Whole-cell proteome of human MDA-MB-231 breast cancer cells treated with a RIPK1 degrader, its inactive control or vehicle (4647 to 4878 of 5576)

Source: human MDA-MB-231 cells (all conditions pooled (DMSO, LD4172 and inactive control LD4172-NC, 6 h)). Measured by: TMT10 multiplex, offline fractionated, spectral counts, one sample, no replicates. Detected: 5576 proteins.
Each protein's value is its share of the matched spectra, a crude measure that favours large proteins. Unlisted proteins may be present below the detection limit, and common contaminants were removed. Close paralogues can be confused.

rank	gene	accession	name	abundance (ppm)
4647	RC3H2	Q9HBD1	Roquin-2	58
4648	TBC1D22B	Q9NU19	TBC1 domain family member 22B	58
4649	RRAGC	Q9HB90	Ras-related GTP-binding protein C	58
4650	PLEKHA3	Q9HB20	Pleckstrin homology domain-containing family A member 3	58
4651	SIAE	Q9HAT2	Sialate O-acetylesterase	58
4652	ELP3	Q9H9T3	Elongator complex protein 3	58
4653	WDR76	Q9H967	WD repeat-containing protein 76	58
4654	NRDE2	Q9H7Z3	Nuclear exosome regulator NRDE2	58
4655	TDRD3	Q9H7E2	Tudor domain-containing protein 3	58
4656	AZI2	Q9H6S1	5-azacytidine-induced protein 2	58
4657	SNX15	Q9NRS6	Sorting nexin-15	58
4658	ZCCHC3	Q9NUD5	Zinc finger CCHC domain-containing protein 3	58
4659	ANAPC2	Q9UJX6	Anaphase-promoting complex subunit 2	58
4660	NKIRAS1	Q9NYS0	NF-kappa-B inhibitor-interacting Ras-like protein 1	58
4661	B4GALT7	Q9UBV7	Beta-1,4-galactosyltransferase 7	58
4662	SUCO	Q9UBS9	SUN domain-containing ossification factor	58
4663	RNF14	Q9UBS8	E3 ubiquitin-protein ligase RNF14	58
4664	ASH2L	Q9UBL3	Set1/Ash2 histone methyltransferase complex subunit ASH2	58
4665	IBTK	Q9P2D0	Inhibitor of Bruton tyrosine kinase	58
4666	KCMF1	Q9P0J7	E3 ubiquitin-protein ligase KCMF1	58
4667	GLTP	Q9NZD2	Glycolipid transfer protein	58
4668	SMARCAL1	Q9NZC9	SWI/SNF-related matrix-associated actin-dependent regulator of chromatin subfamily A-like protein 1	58
4669	GAR1	Q9NY12	H/ACA ribonucleoprotein complex subunit 1	58
4670	DECR2	Q9NUI1	Peroxisomal 2,4-dienoyl-CoA reductase [(3E)-enoyl-CoA-producing]	58
4671	GDAP2	Q9NXN4	Ganglioside-induced differentiation-associated protein 2	58
4672	FAM120C	Q9NX05	Constitutive coactivator of PPAR-gamma-like protein 2	58
4673	HIF1AN	Q9NWT6	Hypoxia-inducible factor 1-alpha inhibitor	58
4674	PIH1D1	Q9NWS0	PIH1 domain-containing protein 1	58
4675	POLR3B	Q9NW08	DNA-directed RNA polymerase III subunit RPC2	58
4676	ARMC1	Q9NVT9	Armadillo repeat-containing protein 1	58
4677	EXD2	Q9NVH0	Exonuclease 3'-5' domain-containing protein 2	58
4678	TCP11L1	Q9NUJ3	T-complex protein 11-like protein 1	58
4679	PCNX3	Q9H6A9	Pecanex-like protein 3	58
4680	ALG2	Q9H553	Alpha-1,3/1,6-mannosyltransferase ALG2	58
4681	PCIF1	Q9H4Z3	mRNA (2'-O-methyladenosine-N(6)-)-methyltransferase	58
4682	DHRS1	Q96LJ7	Dehydrogenase/reductase SDR family member 1	58
4683	TSNAX	Q99598	Translin-associated protein X	58
4684	GAS2L1	Q99501	GAS2-like protein 1	58
4685	CEP89	Q96ST8	Centrosomal protein of 89 kDa	58
4686	WDR24	Q96S15	GATOR2 complex protein WDR24	58
4687	IFT140	Q96RY7	Intraflagellar transport protein 140 homolog	58
4688	MCCC1	Q96RQ3	Methylcrotonoyl-CoA carboxylase subunit alpha, mitochondrial	58
4689	MTMR9	Q96QG7	Myotubularin-related protein 9	58
4690	RCHY1	Q96PM5	RING finger and CHY zinc finger domain-containing protein 1	58
4691	CLPTM1L	Q96KA5	Lipid scramblase CLPTM1L	58
4692	ZHX3	Q9H4I2	Zinc fingers and homeoboxes protein 3	58
4693	SPG11	Q96JI7	Spatacsin	58
4694	FBXL20	Q96IG2	F-box/LRR-repeat protein 20	58
4695	SGSM3	Q96HU1	Small G protein signaling modulator 3	58
4696	GRAMD2B	Q96HH9	GRAM domain-containing protein 2B	58
4697	ZC3HAV1L	Q96H79	Zinc finger CCCH-type antiviral protein 1-like	58
4698	SNF8	Q96H20	Vacuolar-sorting protein SNF8	58
4699	MASTL	Q96GX5	Serine/threonine-protein kinase greatwall	58
4700	AURKB	Q96GD4	Aurora kinase B	58
4701	FERMT1	Q9BQL6	Fermitin family homolog 1	58
4702	CHLSN	Q9BRJ6	Protein cholesin	58
4703	PDCD2L	Q9BRP1	Programmed cell death protein 2-like	58
4704	MTG1	Q9BT17	Mitochondrial ribosome-associated GTPase 1	58
4705	SAV1	Q9H4B6	Protein salvador homolog 1	58
4706	NUCKS1	Q9H1E3	Nuclear ubiquitous casein and cyclin-dependent kinase substrate 1	58
4707	MRPL18	Q9H0U6	Large ribosomal subunit protein uL18m	58
4708	ZC3H12C	Q9C0D7	Probable ribonuclease ZC3H12C	58
4709	AMBRA1	Q9C0C7	Activating molecule in BECN1-regulated autophagy protein 1	58
4710	SEMA4C	Q9C0C4	Semaphorin-4C	58
4711	EDEM3	Q9BZQ6	ER degradation-enhancing alpha-mannosidase-like protein 3	58
4712	DPH1	Q9BZG8	2-(3-amino-3-carboxypropyl)histidine synthase subunit 1	58
4713	POGZ	Q7Z3K3	Pogo transposable element with ZNF domain	58
4714	HDHD5	Q9BXW7	Haloacid dehalogenase-like hydrolase domain-containing 5	58
4715	TMEM59	Q9BXS4	Transmembrane protein 59	58
4716	BTBD2	Q9BX70	BTB/POZ domain-containing protein 2	58
4717	AFG2B	Q9BVQ7	ATPase family gene 2 protein homolog B	58
4718	DUSP23	Q9BVJ7	Dual specificity protein phosphatase 23	58
4719	WDR18	Q9BV38	WD repeat-containing protein 18	58
4720	SPINDOC	Q9BUA3	Spindlin interactor and repressor of chromatin-binding protein	58
4721	HAUS8	Q9BT25	HAUS augmin-like complex subunit 8	58
4722	ANAPC4	Q9UJX5	Anaphase-promoting complex subunit 4	58
4723	GGA2	Q9UJY4	ADP-ribosylation factor-binding protein GGA2	58
4724	WDR89	Q96FK6	WD repeat-containing protein 89	58
4725	SLC35B2	Q8TB61	Adenosine 3'-phospho 5'-phosphosulfate transporter 1	58
4726	UXS1	Q8NBZ7	UDP-glucuronic acid decarboxylase 1	58
4727	RNF149	Q8NC42	E3 ubiquitin-protein ligase RNF149	58
4728	DDHD1	Q8NEL9	Phospholipase DDHD1	58
4729	KMT2C	Q8NEZ4	Histone-lysine N-methyltransferase 2C	58
4730	VANGL1	Q8TAA9	Vang-like protein 1	58
4731	SNIP1	Q8TAD8	Smad nuclear-interacting protein 1	58
4732	CXorf38	Q8TB03	Uncharacterized protein CXorf38	58
4733	SPATA20	Q8TB22	Spermatogenesis-associated protein 20	58
4734	SPPL2B	Q8TCT7	Signal peptide peptidase-like 2B	58
4735	KDM1B	Q8NB78	Lysine-specific histone demethylase 2	58
4736	MORC4	Q8TE76	MORC family CW-type zinc finger protein 4	58
4737	GPX8	Q8TED1	Probable glutathione peroxidase 8	58
4738	DENND1A	Q8TEH3	DENN domain-containing protein 1A	58
4739	GANC	Q8TET4	Neutral alpha-glucosidase C	58
4740	SCFD2	Q8WU76	Sec1 family domain-containing protein 2	58
4741	BBX	Q8WY36	HMG box transcription factor BBX	58
4742	SSH1	Q8WYL5	Protein phosphatase Slingshot homolog 1	58
4743	POMGNT1	Q8WZA1	Protein O-linked-mannose beta-1,2-N-acetylglucosaminyltransferase 1	58
4744	AVL9	Q8NBF6	Late secretory pathway protein AVL9 homolog	58
4745	ZBTB38	Q8NAP3	Zinc finger and BTB domain-containing protein 38	58
4746	DBR1	Q9UK59	Lariat debranching enzyme	58
4747	HSCB	Q8IWL3	Iron-sulfur cluster co-chaperone protein HscB	58
4748	CCDC91	Q7Z6B0	Coiled-coil domain-containing protein 91	58
4749	TRAPPC6B	Q86SZ2	Trafficking protein particle complex subunit 6B	58
4750	ISCA2	Q86U28	Iron-sulfur cluster assembly 2 homolog, mitochondrial	58
4751	NOP9	Q86U38	Nucleolar protein 9	58
4752	USP48	Q86UV5	Ubiquitin carboxyl-terminal hydrolase 48	58
4753	LONP2	Q86WA8	Lon protease homolog 2, peroxisomal	58
4754	CHSY1	Q86X52	Chondroitin sulfate synthase 1	58
4755	KIF18B	Q86Y91	Kinesin-like protein KIF18B	58
4756	DHX40	Q8IX18	Probable ATP-dependent RNA helicase DHX40	58
4757	LRRC57	Q8N9N7	Leucine-rich repeat-containing protein 57	58
4758	SKA3	Q8IX90	Spindle and kinetochore-associated protein 3	58
4759	RHOT2	Q8IXI1	Mitochondrial Rho GTPase 2	58
4760	RHOT1	Q8IXI2	Mitochondrial Rho GTPase 1	58
4761	SMAP1	Q8IYB5	Stromal membrane-associated protein 1	58
4762	ZNF687	Q8N1G0	Zinc finger protein 687	58
4763	GUF1	Q8N442	Translation factor GUF1, mitochondrial	58
4764	VMA12	Q8N511	Vacuolar ATPase assembly protein VMA12	58
4765	C2orf69	Q8N8R5	Mitochondrial protein C2orf69	58
4766	HSD17B8	Q92506	(3R)-3-hydroxyacyl-CoA dehydrogenase	58
4767	LPIN2	Q92539	Phosphatidate phosphatase LPIN2	58
4768	SMG7	Q92540	Nonsense-mediated mRNA decay factor SMG7	58
4769	SMG5	Q9UPR3	Nonsense-mediated mRNA decay factor SMG5	58
4770	NCOA3	Q9Y6Q9	Nuclear receptor coactivator 3	58
4771	TAF6L	Q9Y6J9	TAF6-like RNA polymerase II p300/CBP-associated factor-associated factor 65 kDa subunit 6L	58
4772	SNX11	Q9Y5W9	Sorting nexin-11	58
4773	TIMM8B	Q9Y5J9	Mitochondrial import inner membrane translocase subunit Tim8 B	58
4774	NME7	Q9Y5B8	Nucleoside diphosphate kinase homolog 7	58
4775	DMXL1	Q9Y485	DmX-like protein 1	58
4776	UBE2J1	Q9Y385	Ubiquitin-conjugating enzyme E2 J1	58
4777	ATP8A1	Q9Y2Q0	Phospholipid-transporting ATPase IA	58
4778	STX8	Q9UNK0	Syntaxin-8	58
4779	TMEM131	Q92545	Transmembrane protein 131	58
4780	SPATA2	Q9UM82	Spermatogenesis-associated protein 2	58
4781	ANAPC10	Q9UM13	Anaphase-promoting complex subunit 10	58
4782	YEATS2	Q9ULM3	YEATS domain-containing protein 2	58
4783	PPP1R9A	Q9ULJ8	Neurabin-1	58
4784	ANGPTL2	Q9UKU9	Angiopoietin-related protein 2	58
4785	RCOR1	Q9UKL0	REST corepressor 1	58
4786	CDC42EP3	Q9UKI2	Cdc42 effector protein 3	58
4787	FBXO9	Q9UK97	F-box only protein 9	58
4788	HARS2	P49590	Histidine--tRNA ligase, mitochondrial	58
4789	PUM2	Q8TB72	Pumilio homolog 2	58
4790	DNAJA3	Q96EY1	DnaJ homolog subfamily A member 3, mitochondrial	58
4791	ARHGEF26	Q96DR7	Rho guanine nucleotide exchange factor 26	58
4792	SLC9A6	Q92581	Sodium/hydrogen exchanger 6	58
4793	GGH	Q92820	Gamma-glutamyl hydrolase	58
4794	KIFAP3	Q92845	Kinesin-associated protein 3	58
4795	USP13	Q92995	Ubiquitin carboxyl-terminal hydrolase 13	58
4796	PTP4A1	Q93096	Protein tyrosine phosphatase type IVA 1	58
4797	PIGT	Q969N2	GPI-anchor transamidase component PIGT	58
4798	MRPL24	Q96A35	Large ribosomal subunit protein uL24m	58
4799	PIP5K1C	O60331	Phosphatidylinositol 4-phosphate 5-kinase type-1 gamma	58
4800	PNPLA2	Q96AD5	Patatin-like phospholipase domain-containing protein 2	58
4801	VTI1A	Q96AJ9	Vesicle transport through interaction with t-SNAREs homolog 1A	58
4802	MIB2	Q96AX9	E3 ubiquitin-protein ligase MIB2	58
4803	ALKBH8	Q96BT7	tRNA (carboxymethyluridine(34)-5-O)-methyltransferase ALKBH8	58
4804	TAMM41	Q96BW9	Phosphatidate cytidylyltransferase, mitochondrial	58
4805	RHBDF1	Q96CC6	Inactive rhomboid protein 1	58
4806	ACSF2	Q96CM8	Medium-chain acyl-CoA ligase ACSF2, mitochondrial	58
4807	LRRC45	Q96CN5	Leucine-rich repeat-containing protein 45	58
4808	RMDN1	Q96DB5	Regulator of microtubule dynamics protein 1	58
4809	STAMBPL1	Q96FJ0	AMSH-like protease	58
4810	MINPP1	Q9UNW1	Multiple inositol polyphosphate phosphatase 1	44
4811	MTCH2	Q9Y6C9	Mitochondrial carrier homolog 2	44
4812	DNAAF2	Q9NVR5	Protein kintoun	44
4813	PLSCR3	Q9NRY6	Phospholipid scramblase 3	44
4814	AGPAT3	Q9NRZ7	1-acyl-sn-glycerol-3-phosphate acyltransferase gamma	44
4815	MBIP	Q9NS73	MAP3K12-binding inhibitory protein 1	44
4816	CENPM	Q9NSP4	Centromere protein M	44
4817	GINM1	Q9NU53	Glycoprotein integral membrane protein 1	44
4818	TRMT13	Q9NUP7	tRNA:m(4)X modification enzyme TRM13 homolog	44
4819	AGPAT5	Q9NUQ2	1-acyl-sn-glycerol-3-phosphate acyltransferase epsilon	44
4820	INTS9	Q9NV88	Integrator complex subunit 9	44
4821	FANCI	Q9NVI1	Fanconi anemia group I protein	44
4822	PRMT7	Q9NVM4	Protein arginine N-methyltransferase 7	44
4823	KLHL11	Q9NVR0	Kelch-like protein 11	44
4824	PNPO	Q9NVS9	Pyridoxine-5'-phosphate oxidase	44
4825	BACE2	Q9Y5Z0	Beta-secretase 2	44
4826	ARGLU1	Q9NWB6	Arginine and glutamate-rich protein 1	44
4827	CUEDC1	Q9NWM3	CUE domain-containing protein 1	44
4828	IRAK4	Q9NWZ3	Interleukin-1 receptor-associated kinase 4	44
4829	MED29	Q9NX70	Mediator of RNA polymerase II transcription subunit 29	44
4830	SIRT5	Q9NXA8	NAD-dependent protein deacylase sirtuin-5, mitochondrial	44
4831	COA4	Q9NYJ1	Cytochrome c oxidase assembly factor 4 homolog, mitochondrial	44
4832	MIS18A	Q9NYP9	Protein Mis18-alpha	44
4833	NKIRAS2	Q9NYR9	NF-kappa-B inhibitor-interacting Ras-like protein 2	44
4834	RRN3	Q9NYV6	RNA polymerase I-specific transcription initiation factor RRN3	44
4835	CNOT2	Q9NZN8	CCR4-NOT transcription complex subunit 2	44
4836	CD274	Q9NZQ7	Programmed cell death 1 ligand 1	44
4837	ARHGEF3	Q9NR81	Rho guanine nucleotide exchange factor 3	44
4838	ASH1L	Q9NR48	Histone-lysine N-methyltransferase ASH1L	44
4839	EXOSC3	Q9NQT5	Exosome complex component RRP40	44
4840	TIGAR	Q9NQ88	Fructose-2,6-bisphosphatase TIGAR	44
4841	TUBA4A	P68366	Tubulin alpha-4A chain	44
4842	CCDC134	Q9H6E4	Coiled-coil domain-containing protein 134	44
4843	REEP4	Q9H6H4	Receptor expression-enhancing protein 4	44
4844	ACSS3	Q9H6R3	Acyl-CoA synthetase short-chain family member 3, mitochondrial	44
4845	WDCP	Q9H6R7	WD repeat and coiled-coil-containing protein	44
4846	BCAS3	Q9H6U6	BCAS3 microtubule associated cell migration factor	44
4847	ANTXR1	Q9H6X2	Anthrax toxin receptor 1	44
4848	ATP13A3	Q9H7F0	Polyamine-transporting ATPase 13A3	44
4849	NT5DC2	Q9H857	5'-nucleotidase domain-containing protein 2	44
4850	KAT14	Q9H8E8	Cysteine-rich protein 2-binding protein	44
4851	ECT2	Q9H8V3	Protein ECT2	44
4852	PLEKHF2	Q9H8W4	Pleckstrin homology domain-containing family F member 2	44
4853	ACTR8	Q9H981	Actin-related protein 8	44
4854	BCL2L12	Q9HB09	Bcl-2-like protein 12	44
4855	SCPEP1	Q9HB40	Retinoid-inducible serine carboxypeptidase	44
4856	FANCE	Q9HB96	Fanconi anemia group E protein	44
4857	VEZT	Q9HBM0	Vezatin	44
4858	NCKAP5L	Q9HCH0	Nck-associated protein 5-like	44
4859	PREB	Q9HCU5	Guanine nucleotide-exchange factor SEC12	44
4860	NGRN	Q9NPE2	Neugrin	44
4861	CD320	Q9NPF0	CD320 antigen	44
4862	ISYNA1	Q9NPH2	Inositol-3-phosphate synthase 1	44
4863	TRIM36	Q9NQ86	E3 ubiquitin-protein ligase TRIM36	44
4864	PALS2	Q9NZW5	Protein PALS2	44
4865	CCDC59	Q9P031	Thyroid transcription factor 1-associated protein 26	44
4866	NDUFA13	Q9P0J0	NADH dehydrogenase [ubiquinone] 1 alpha subcomplex subunit 13	44
4867	MAN2B2	Q9Y2E5	Epididymis-specific alpha-mannosidase	44
4868	KLHL20	Q9Y2M5	Kelch-like protein 20	44
4869	MRPS28	Q9Y2Q9	Small ribosomal subunit protein bS1m	44
4870	COA3	Q9Y2R0	Cytochrome c oxidase assembly factor 3 homolog, mitochondrial	44
4871	MRPS7	Q9Y2R9	Small ribosomal subunit protein uS7m	44
4872	TDRKH	Q9Y2W6	Tudor and KH domain-containing protein	44
4873	AMDHD2	Q9Y303	N-acetylglucosamine-6-phosphate deacetylase	44
4874	DERA	Q9Y315	Deoxyribose-phosphate aldolase	44
4875	MEMO1	Q9Y316	Protein MEMO1	44
4876	FCF1	Q9Y324	rRNA-processing protein FCF1 homolog	44
4877	UTP11	Q9Y3A2	Probable U3 small nucleolar RNA-associated protein 11	44
4878	UFC1	Q9Y3C8	Ubiquitin-fold modifier-conjugating enzyme 1	44